Title: Myotactin form B (let-805), Caenorhabditis elegans [Q9UB28]

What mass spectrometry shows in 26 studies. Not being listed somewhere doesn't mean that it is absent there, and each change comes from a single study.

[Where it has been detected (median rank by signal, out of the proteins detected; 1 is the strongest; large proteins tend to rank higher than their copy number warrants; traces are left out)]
young adult	rank 23 of 4900 (3 studies, 11 to 120)
adult worm	rank 170 of 2100 (1 study)
whole animal	rank 370 of 4700 (4 studies, 170 to 930)
L4 larva	rank 280 of 1700 (1 study)
whole organism	rank 860 of 3800 (7 studies, 210 to 1600)
whole body	rank 1100 of 5100 (4 studies, 830 to 1200)
dauer larva	rank 1100 of 3100 (1 study)

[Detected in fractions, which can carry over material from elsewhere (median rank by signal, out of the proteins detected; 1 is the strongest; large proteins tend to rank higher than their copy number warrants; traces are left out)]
whole animal, insoluble fraction	rank 140 of 3900 (1 study)
larva, soluble fraction	rank 75 of 790 (1 study)
whole animal, polysomes	rank 600 of 2900 (1 study)

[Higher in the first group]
day 6 vs day 0, wild type — insoluble protein aggregates from Caenorhabditis elegans — 1.8x (n=3)
rpn-6 RNAi vs empty vector RNAi — whole day 5 adult Caenorhabditis elegans worms — 1.7x (n=3)

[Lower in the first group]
UV-B (60 mJ/cm2, 6 h) vs mock treatment — whole L1 larvae of Caenorhabditis elegans lin-52(n771) mutants — 1.6x (n=5)
L3 larvae (exiting dauer) vs dauer larvae — whole daf-2(e1370) mutant Caenorhabditis elegans larvae — 13x (n=3)
day 5 vs day 1 of adulthood, wild type — whole adult C. elegans worms — 1.6x (n=4)

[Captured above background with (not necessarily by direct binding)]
anti-Lys48-linked polyubiquitin IP vs anti-FLAG control IP — immunoprecipitates from wild-type Caenorhabditis elegans at day 5 of adulthood — 6.8x (n=3)
MSTR-1::TurboID pull-down vs wild-type N2 (no TurboID) — streptavidin pull-downs from L4-stage Caenorhabditis elegans worms grown on OP50 with biotin at 25 C — 5.3x (n=3)
GS::RPM-1 (wild-type or ligase-dead) pull-down vs GS::GFP pull-down — mixed-stage Caenorhabditis elegans whole-animal lysates, GS-tag affinity purifications — 2.1x (n=6)
SUTU-7::TurboID pull-down vs rab-3 promoter TurboID control pull-down — streptavidin pull-downs from whole-worm lysates of Caenorhabditis elegans — 14x (n=3)